## RPS7A, Small ribosomal subunit protein eS7z, Arabidopsis thaliana

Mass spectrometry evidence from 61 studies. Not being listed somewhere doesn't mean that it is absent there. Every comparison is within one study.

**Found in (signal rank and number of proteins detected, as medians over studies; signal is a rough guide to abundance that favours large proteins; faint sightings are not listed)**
mature pollen	#230 of 3700 (1 study)
embryo	#180 of 1900 (1 study)
seed	#400 of 4600 (2 studies, 380 to 420)
cultured cells	#360 of 3500 (3 studies, 180 to 490)
root	#480 of 5700 (6 studies, 170 to 1400)
rosette	#450 of 3800 (3 studies, 330 to 680)
dry seed	#420 of 2800 (1 study)
shoot	#610 of 4400 (5 studies, 220 to 2400)
whole plant	#630 of 4600 (5 studies, 530 to 880)
seedling	#650 of 3800 (19 studies, middle half 470 to 780)
cell suspension culture	#870 of 4800 (1 study)
leaf	#750 of 2700 (12 studies, middle half 660 to 1100)
seedling (Arabidopsis thaliana with Actinacidiphila bryophytorum)	#760 of 2400 (1 study)
seedling (Arabidopsis thaliana with Actinacidiphila cocklensis)	#880 of 2400 (1 study)
leaf epidermis	#1800 of 3700 (1 study)
leaf epidermis (Arabidopsis thaliana with Fusarium graminearum)	#2400 of 3600 (1 study)

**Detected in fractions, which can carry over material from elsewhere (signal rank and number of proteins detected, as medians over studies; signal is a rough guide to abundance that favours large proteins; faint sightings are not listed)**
seed, monosomes	#140 of 6300 (1 study)
seed, polysomes	#220 of 5300 (1 study)
cell suspension culture, soluble fraction	#310 of 6000 (1 study)
cultured cells, clathrin-coated vesicles	#300 of 3400 (1 study)
leaf, membranes	#380 of 2600 (1 study)
inflorescence, nuclei-enriched extract	#540 of 3200 (1 study)
root, plasma membrane	#780 of 4800 (1 study)
leaf, cell wall	#540 of 2300 (1 study)

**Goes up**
whole seedlings of Arabidopsis thaliana Col-0 grown 3 days in the dark | 48 h white light vs 0 h (etiolated) | 1.8x (n=3)
whole seedlings of Arabidopsis thaliana Col-0 grown 3 days in the dark | 72 h white light vs 0 h (etiolated) | 1.5x (n=3)

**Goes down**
seeds of Arabidopsis thaliana accession Cvi-0 vs seeds of Arabidopsis thaliana accession Col-0 | Cvi-0 vs Col-0, imbibed seeds, monosomal fraction | 2.1x (n=3)